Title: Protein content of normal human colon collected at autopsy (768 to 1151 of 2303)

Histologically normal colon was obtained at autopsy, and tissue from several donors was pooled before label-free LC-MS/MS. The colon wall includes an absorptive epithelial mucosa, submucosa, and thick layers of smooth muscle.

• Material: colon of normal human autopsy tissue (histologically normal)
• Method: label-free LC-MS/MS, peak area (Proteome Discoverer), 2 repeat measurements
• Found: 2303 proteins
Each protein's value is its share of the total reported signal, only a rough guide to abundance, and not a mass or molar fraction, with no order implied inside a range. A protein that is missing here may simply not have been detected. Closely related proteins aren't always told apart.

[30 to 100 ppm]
Phosphatidylcholine translocator ABCB4 (ABCB4); 3-ketoacyl-CoA thiolase, mitochondrial (ACAA2); Acyl-coenzyme A thioesterase 1 (ACOT1); Alpha-centractin (ACTR1A); Actin-related protein 3 (ACTR3); Alpha-adducin (ADD1); Protein AHNAK2 (AHNAK2); Aminoacyl tRNA synthase complex-interacting multifunctional protein 2 (AIMP2); Adenylate kinase 2, mitochondrial (AK2); GTP:AMP phosphotransferase AK3, mitochondrial (AK3); Aldo-keto reductase family 1 member A1 (AKR1A1); RAC-alpha serine/threonine-protein kinase (AKT1); Aldehyde dehydrogenase family 16 member A1 (ALDH16A1); THO complex subunit 4 (ALYREF); Protein AMBP (AMBP); Acidic leucine-rich nuclear phosphoprotein 32 family member A (ANP32A); Aminopeptidase N (ANPEP); Annexin A11 (ANXA11); AP-1 complex subunit beta-1 (AP1B1); AP-2 complex subunit alpha-1 (AP2A1); Acylamino-acid-releasing enzyme (APEH); Adipocyte plasma membrane-associated protein (APMAP); Apolipoprotein C-III (APOC3); ADP-ribosylation factor 6 (ARF6); ADP-ribosylation factor-like protein 1 (ARL1); Actin-related protein 2/3 complex subunit 2 (ARPC2); Acid ceramidase (ASAH1); Atlastin-3 (ATL3); Potassium-transporting ATPase alpha chain 2 (ATP12A).
Sodium/potassium-transporting ATPase subunit beta-3 (ATP1B3); Plasma membrane calcium-transporting ATPase 2 (ATP2B2); Potassium-transporting ATPase alpha chain 1 (ATP4A); ATP synthase F(0) complex subunit g, mitochondrial (ATP5MG); ATP synthase peripheral stalk subunit d, mitochondrial (ATP5PD); ATP synthase peripheral stalk subunit F6, mitochondrial (ATP5PF); V-type proton ATPase subunit E 1 (ATP6V1E1); Beta-2-microglobulin (B2M); BAG family molecular chaperone regulator 2 (BAG2); Dehydrogenase/reductase SDR family member 6 (BDH2); Basigin (BSG); Transcription factor BTF3 (BTF3); Complement C1q subcomponent subunit C (C1QC); Complement component C9 (C9); Calcium-binding protein 39 (CAB39); Calcium-binding protein 39-like (CAB39L); Calcyclin-binding protein (CACYBP); Calbindin (CALB1); Calretinin (CALB2); Adenylyl cyclase-associated protein 2 (CAP2); Macrophage-capping protein (CAPG); Calpain-2 catalytic subunit (CAPN2); Caprin-1 (CAPRIN1); Calpastatin (CAST); Caveolae-associated protein 3 (CAVIN3); T-complex protein 1 subunit epsilon (CCT5); T-complex protein 1 subunit zeta-2 (CCT6B); T-complex protein 1 subunit eta (CCT7); CD109 antigen (CD109).
Monocyte differentiation antigen CD14 (CD14); Scavenger receptor cysteine-rich type 1 protein M130 (CD163); Cadherin-17 (CDH17); Complement factor B (CFB); Chromogranin-A (CHGA); Galectin-10 (CLC); Tetranectin (CLEC3B); Chloride intracellular channel protein 4 (CLIC4); Carboxymethylenebutenolidase homolog (CMBL); Calponin-3 (CNN3); Protein canopy homolog 2 (CNPY2); Collagen alpha-2(I) chain (COL1A2); Coatomer subunit beta' (COPB2); Coatomer subunit gamma-1 (COPG1); Coatomer subunit gamma-2 (COPG2); COP9 signalosome complex subunit 3 (COPS3); Coronin-7 (CORO7); Cytochrome c oxidase subunit 5A, mitochondrial (COX5A); Cytochrome c oxidase subunit 6B1 (COX6B1); Cytochrome c oxidase subunit 6C (COX6C); Cytochrome c oxidase subunit 7C, mitochondrial (COX7C); Copine-1 (CPNE1); Serine/threonine-protein phosphatase CPPED1 (CPPED1); Exportin-2 (CSE1L); Cathepsin S (CTSS); Aspartate--tRNA ligase, cytoplasmic (DARS1); Acyl-CoA-binding protein (DBI); m7GpppX diphosphatase (DCPS); Dynactin subunit 2 (DCTN2).
N(G),N(G)-dimethylarginine dimethylaminohydrolase 1 (DDAH1); Putative hydrolase DDAH2 (DDAH2); Dolichyl-diphosphooligosaccharide--protein glycosyltransferase 48 kDa subunit (DDOST); ATP-dependent RNA helicase DDX1 (DDX1); Probable ATP-dependent RNA helicase DDX17 (DDX17); ATP-dependent RNA helicase DDX39A (DDX39A); Spliceosome RNA helicase DDX39B (DDX39B); Probable ATP-dependent RNA helicase DDX5 (DDX5); Neutrophil defensin 3 (DEFA3); ATP-dependent RNA helicase DHX8 (DHX8); ATP-dependent RNA helicase A (DHX9); Dihydrolipoyllysine-residue succinyltransferase component of 2-oxoglutarate dehydrogenase complex, mitochondrial (DLST); Dystrophin (DMD); Desmoglein-2 (DSG2); Dysferlin (DYSF); EH domain-containing protein 3 (EHD3); Eukaryotic translation initiation factor 2 subunit 1 (EIF2S1); Eukaryotic translation initiation factor 3 subunit G (EIF3G); Eukaryotic translation initiation factor 3 subunit M (EIF3M); Echinoderm microtubule-associated protein-like 1 (EML1); Echinoderm microtubule-associated protein-like 2 (EML2); Enolase-phosphatase E1 (ENOPH1); Band 4.1-like protein 2 (EPB41L2); Extended synaptotagmin-2 (ESYT2); Eukaryotic peptide chain release factor subunit 1 (ETF1); Electron transfer flavoprotein subunit beta (ETFB); Prothrombin (F2); Protein NOXP20 (FAM114A1); Fatty acid synthase (FASN).
rRNA 2'-O-methyltransferase fibrillarin (FBL); RNA 2'-O-methyltransferase FBLL1 (FBLL1); Fibulin-2 (FBLN2); Mitochondrial fission 1 protein (FIS1); Peptidyl-prolyl cis-trans isomerase FKBP2 (FKBP2); Flotillin-1 (FLOT1); Flotillin-2 (FLOT2); Trifunctional purine biosynthetic protein adenosine-3 (GART); Glycine amidinotransferase, mitochondrial (GATM); Glutamate--cysteine ligase catalytic subunit (GCLC); Gamma-glutamyl hydrolase (GGH); Golgi-associated plant pathogenesis-related protein 1 (GLIPR2); Glyoxalase domain-containing protein 4 (GLOD4); Glutaredoxin-1 (GLRX); Guanine nucleotide-binding protein subunit alpha-11 (GNA11); Guanine nucleotide-binding protein G(I)/G(S)/G(O) subunit gamma-2 (GNG2); Glycerol-3-phosphate dehydrogenase, mitochondrial (GPD2); COP9 signalosome complex subunit 1 (GPS1); Glutathione peroxidase 1 (GPX1); Glutathione synthetase (GSS); Glutathione S-transferase kappa 1 (GSTK1); Glutathione S-transferase Mu 1 (GSTM1); Guanylate cyclase soluble subunit beta-1 (GUCY1B1); Hydroxyacylglutathione hydrolase, mitochondrial (HAGH); Haloacid dehalogenase-like hydrolase domain-containing protein 2 (HDHD2); Beta-hexosaminidase subunit beta (HEXB); Hexokinase-1 (HK1); HLA class I histocompatibility antigen, B alpha chain (HLA-B); HLA class II histocompatibility antigen, DP beta 1 chain (HLA-DPB1).
HLA class II histocompatibility antigen, DQ alpha 2 chain (HLA-DQA2); HLA class II histocompatibility antigen, DRB1 beta chain (HLA-DRB1); HLA class I histocompatibility antigen, alpha chain E (HLA-E); High mobility group protein B2 (HMGB2); Hydroxymethylglutaryl-CoA synthase, cytoplasmic (HMGCS1); Heterogeneous nuclear ribonucleoprotein H3 (HNRNPH3); Heterogeneous nuclear ribonucleoprotein L (HNRNPL); Heterochromatin protein 1-binding protein 3 (HP1BP3); Histidine-rich glycoprotein (HRG); 3-hydroxyacyl-CoA dehydrogenase type-2 (HSD17B10); Very-long-chain 3-oxoacyl-CoA reductase (HSD17B12); Heat shock 70 kDa protein 4 (HSPA4); Immunoglobulin heavy variable 1-18 (IGHV1-18); Immunoglobulin heavy variable 1-2 (IGHV1-2); Immunoglobulin heavy variable 3-30 (IGHV3-30); Immunoglobulin kappa variable 3-15 (IGKV3-15); Immunoglobulin lambda variable 3-21 (IGLV3-21); Interleukin enhancer-binding factor 3 (ILF3); MICOS complex subunit MIC60 (IMMT); Inositol monophosphatase 1 (IMPA1); Isochorismatase domain-containing protein 1 (ISOC1); Inter-alpha-trypsin inhibitor heavy chain H1 (ITIH1); Inter-alpha-trypsin inhibitor heavy chain H4 (ITIH4); Intelectin-1 (ITLN1); KN motif and ankyrin repeat domain-containing protein 2 (KANK2); Lysine--tRNA ligase (KARS1); Calcium-activated potassium channel subunit alpha-1 (KCNMA1); Far upstream element-binding protein 2 (KHSRP); Uncharacterized protein KIAA2012 (KIAA2012).
Kinesin heavy chain isoform 5A (KIF5A); Kinesin-1 heavy chain (KIF5B); Kinesin heavy chain isoform 5C (KIF5C); Mast/stem cell growth factor receptor Kit (KIT); Keratin, type I cytoskeletal 13 (KRT13); Keratin, type I cytoskeletal 14 (KRT14); Keratin, type I cytoskeletal 15 (KRT15); Keratin, type I cytoskeletal 16 (KRT16); Keratin, type I cytoskeletal 17 (KRT17); Keratin, type II cytoskeletal 2 epidermal (KRT2); Keratin, type I cytoskeletal 20 (KRT20); Keratin-like protein KRT222 (KRT222); Keratin, type II cytoskeletal 73 (KRT73); Keratin, type II cytoskeletal 1b (KRT77); Kinectin (KTN1); Laminin subunit alpha-5 (LAMA5); LIM and SH3 domain protein 1 (LASP1); Phospholysine phosphohistidine inorganic pyrophosphate phosphatase (LHPP); Prolow-density lipoprotein receptor-related protein 1 (LRP1); Leucine-rich PPR motif-containing protein, mitochondrial (LRPPRC); Leucine-rich repeat-containing protein 47 (LRRC47); U6 snRNA-associated Sm-like protein LSm2 (LSM2); U6 snRNA-associated Sm-like protein LSm8 (LSM8); Acyl-protein thioesterase 1 (LYPLA1); Cation-dependent mannose-6-phosphate receptor (M6PR); Amine oxidase [flavin-containing] A (MAOA); Microtubule-associated protein 1B (MAP1B); Microtubule-associated protein 4 (MAP4); Mitogen-activated protein kinase 1 (MAPK1).
Mitogen-activated protein kinase 3 (MAPK3); Microtubule-associated protein RP/EB family member 1 (MAPRE1); Myristoylated alanine-rich C-kinase substrate (MARCKS); NAD-dependent malic enzyme, mitochondrial (ME2); Glutathione S-transferase 3, mitochondrial (MGST3); Mannosyl-oligosaccharide glucosidase (MOGS); Macrophage mannose receptor 1 (MRC1); Methionine-R-sulfoxide reductase B3 (MSRB3); Mitochondrial carrier homolog 2 (MTCH2); Matrix-remodeling-associated protein 7 (MXRA7); Myoferlin (MYOF); Alpha-soluble NSF attachment protein (NAPA); ATP-dependent (S)-NAD(P)H-hydrate dehydratase (NAXD); NADH dehydrogenase [ubiquinone] 1 alpha subcomplex subunit 10, mitochondrial (NDUFA10); NADH dehydrogenase [ubiquinone] 1 alpha subcomplex subunit 13 (NDUFA13); NADH dehydrogenase [ubiquinone] 1 alpha subcomplex subunit 9, mitochondrial (NDUFA9); NADH dehydrogenase [ubiquinone] iron-sulfur protein 3, mitochondrial (NDUFS3); NADH dehydrogenase [ubiquinone] iron-sulfur protein 6, mitochondrial (NDUFS6); NADH dehydrogenase [ubiquinone] flavoprotein 1, mitochondrial (NDUFV1); NADH dehydrogenase [ubiquinone] flavoprotein 2, mitochondrial (NDUFV2); Protein NipSnap homolog 2 (NIPSNAP2); Nucleoside diphosphate kinase 3 (NME3); NAD(P) transhydrogenase, mitochondrial (NNT); Nucleobindin-2 (NUCB2); Nuclear mitotic apparatus protein 1 (NUMA1); 2-oxoglutarate dehydrogenase complex component E1 (OGDH); 2-oxoglutarate dehydrogenase-like, mitochondrial (OGDHL); Mimecan (OGN); Osteoclast-stimulating factor 1 (OSTF1).
Ubiquitin thioesterase OTUB1 (OTUB1); Succinyl-CoA:3-ketoacid coenzyme A transferase 1, mitochondrial (OXCT1); Proliferation-associated protein 2G4 (PA2G4); Polyadenylate-binding protein 1 (PABPC1); Polyadenylate-binding protein 4 (PABPC4); Platelet-activating factor acetylhydrolase IB subunit alpha2 (PAFAH1B2); Bifunctional phosphoribosylaminoimidazole carboxylase/phosphoribosylaminoimidazole succinocarboxamide synthetase (PAICS); Poly(rC)-binding protein 4 (PCBP4); Protein-L-isoaspartate(D-aspartate) O-methyltransferase (PCMT1); Programmed cell death protein 5 (PDCD5); Programmed cell death protein 6 (PDCD6); Platelet-derived growth factor receptor alpha (PDGFRA); Platelet-derived growth factor receptor beta (PDGFRB); Pyruvate dehydrogenase E1 component subunit beta, mitochondrial (PDHB); PDZ and LIM domain protein 1 (PDLIM1); Pyridoxal kinase (PDXK); Prefoldin subunit 2 (PFDN2); ATP-dependent 6-phosphofructokinase, liver type (PFKL); ATP-dependent 6-phosphofructokinase, muscle type (PFKM); ATP-dependent 6-phosphofructokinase, platelet type (PFKP); Profilin-2 (PFN2); 6-phosphogluconate dehydrogenase, decarboxylating (PGD); 6-phosphogluconolactonase (PGLS); Membrane-associated progesterone receptor component 1 (PGRMC1); Perilipin-4 (PLIN4); Plastin-3 (PLS3); GDP-fucose protein O-fucosyltransferase 1 (POFUT1); Inorganic pyrophosphatase 2, mitochondrial (PPA2); Serine/threonine-protein phosphatase 2A 65 kDa regulatory subunit A beta isoform (PPP2R1B).
Serine/threonine-protein phosphatase 2A 55 kDa regulatory subunit B alpha isoform (PPP2R2A); Serine/threonine-protein phosphatase 2A 55 kDa regulatory subunit B delta isoform (PPP2R2D); Serine/threonine-protein phosphatase 2B catalytic subunit beta isoform (PPP3CB); Serine/threonine-protein phosphatase 2B catalytic subunit gamma isoform (PPP3CC); Bone marrow proteoglycan (PRG2); Proteoglycan 3 (PRG3); Protein kinase C beta type (PRKCB); Protein kinase C gamma type (PRKCG); DNA-dependent protein kinase catalytic subunit (PRKDC); Endothelial protein C receptor (PROCR); Proteasome subunit alpha type-2 (PSMA2); Proteasome subunit beta type-10 (PSMB10); Proteasome subunit beta type-2 (PSMB2); Proteasome subunit beta type-4 (PSMB4); Proteasome subunit beta type-6 (PSMB6); Proteasome subunit beta type-8 (PSMB8); 26S proteasome regulatory subunit 10B (PSMC6); 26S proteasome non-ATPase regulatory subunit 12 (PSMD12); 26S proteasome non-ATPase regulatory subunit 2 (PSMD2); 26S proteasome non-ATPase regulatory subunit 5 (PSMD5); Proteasome activator complex subunit 2 (PSME2); Proteasome inhibitor PI31 subunit (PSMF1); Prostaglandin E synthase 3 (PTGES3); Prostaglandin F2 receptor negative regulator (PTGFRN); Prostacyclin synthase (PTGIS); Prostaglandin reductase 1 (PTGR1); Transcriptional activator protein Pur-alpha (PURA); Ras-related protein Rab-13 (RAB13); Ras-related protein Rab-23 (RAB23).
Ras-related protein Rab-2A (RAB2A); UV excision repair protein RAD23 homolog A (RAD23A); RNA-binding protein 25 (RBM25); N-acylglucosamine 2-epimerase (RENBP); E3 ubiquitin-protein ligase RNF25 (RNF25); Rho-associated protein kinase 2 (ROCK2); Replication protein A 14 kDa subunit (RPA3); Large ribosomal subunit protein eL14 (RPL14); Large ribosomal subunit protein eL15 (RPL15); Large ribosomal subunit protein eL20 (RPL18A); Large ribosomal subunit protein uL14 (RPL23); Large ribosomal subunit protein uL18 (RPL5); Large ribosomal subunit protein uL30 (RPL7); Small ribosomal subunit protein eS10 (RPS10); Small ribosomal subunit protein uS15 (RPS13); Small ribosomal subunit protein uS13 (RPS18); Small ribosomal subunit protein eS19 (RPS19); Small ribosomal subunit protein uS5 (RPS2); Small ribosomal subunit protein uS2 (RPSA); RNA transcription, translation and transport factor protein (RTRAF); Protein S100-A4 (S100A4); Phosphatidylinositol-3-phosphatase SAC1 (SACM1L); Sorting and assembly machinery component 50 homolog (SAMM50); S phase cyclin A-associated protein in the endoplasmic reticulum (SCAPER); Secretogranin-2 (SCG2); Secretagogin (SCGN); Secernin-1 (SCRN1); Succinate dehydrogenase [ubiquinone] iron-sulfur subunit, mitochondrial (SDHB); Protein transport protein Sec61 subunit alpha isoform 1 (SEC61A1).
Septin-10 (SEPTIN10); Alpha-1-antichymotrypsin (SERPINA3); Corticosteroid-binding globulin (SERPINA6); Antithrombin-III (SERPINC1); Heparin cofactor 2 (SERPIND1); Pigment epithelium-derived factor (SERPINF1); Plasma protease C1 inhibitor (SERPING1); Serpin H1 (SERPINH1); Protein SET (SET); Endophilin-A2 (SH3GL1); S-phase kinase-associated protein 1 (SKP1); Mitochondrial 2-oxoglutarate/malate carrier protein (SLC25A11); Electrogenic aspartate/glutamate antiporter SLC25A13, mitochondrial (SLC25A13); Mitochondrial adenyl nucleotide antiporter SLC25A24 (SLC25A24); Amino acid transporter heavy chain SLC3A2 (SLC3A2); Choline transporter-like protein 2 (SLC44A2); Spermine synthase (SMS); Sperm acrosome-associated protein 9 (SPACA9); C-Jun-amino-terminal kinase-interacting protein 4 (SPAG9); Sulfiredoxin-1 (SRXN1); Translocon-associated protein subunit delta (SSR4); Stabilin-1 (STAB1); Signal transducer and activator of transcription 3 (STAT3); Activated RNA polymerase II transcriptional coactivator p15 (SUB1); Succinate--CoA ligase [ADP-forming] subunit beta, mitochondrial (SUCLA2); Succinate--CoA ligase [GDP-forming] subunit beta, mitochondrial (SUCLG2); Sulfotransferase 1A3 (SULT1A3); Supervillin (SVIL); TAR DNA-binding protein 43 (TARDBP).
Threonine--tRNA ligase 1, cytoplasmic (TARS1); Tubulin-specific chaperone C (TBCC); Thrombospondin-4 (THBS4); Transmembrane emp24 domain-containing protein 10 (TMED10); Transmembrane emp24 domain-containing protein 7 (TMED7); Transmembrane emp24 domain-containing protein 9 (TMED9); Transmembrane protease serine 13 (TMPRSS13); Transportin-1 (TNPO1); Transportin-2 (TNPO2); Tumor protein D52 (TPD52); E3 ubiquitin-protein ligase TRIM21 (TRIM21); Short transient receptor potential channel 4 (TRPC4); Translin (TSN); Tubulin alpha chain-like 3 (TUBAL3); Tubulin beta-1 chain (TUBB1); Tubulin beta-8 chain (TUBB8); Twinfilin-2 (TWF2); Thioredoxin-like protein 1 (TXNL1); Thioredoxin reductase 1, cytoplasmic (TXNRD1); NEDD8-activating enzyme E1 catalytic subunit (UBA3); Ubiquitin-conjugating enzyme E2 L5 (UBE2L5); Ubiquitin-conjugating enzyme E2 variant 1 (UBE2V1); Ubiquitin-conjugating enzyme E2 variant 2 (UBE2V2); UDP-glucose 6-dehydrogenase (UGDH); UDP-glucose:glycoprotein glucosyltransferase 1 (UGGT1); Cytochrome b-c1 complex subunit 9 (UQCR10); Ubiquitin carboxyl-terminal hydrolase 5 (USP5); Vesicle-associated membrane protein 2 (VAMP2); Vesicle-associated membrane protein-associated protein B/C (VAPB).
Valine--tRNA ligase (VARS1); Vasodilator-stimulated phosphoprotein (VASP); Versican core protein (VCAN); Vacuolar protein sorting-associated protein 29 (VPS29); Vacuolar protein sorting-associated protein 35 (VPS35); von Willebrand factor A domain-containing protein 1 (VWA1); Exportin-1 (XPO1).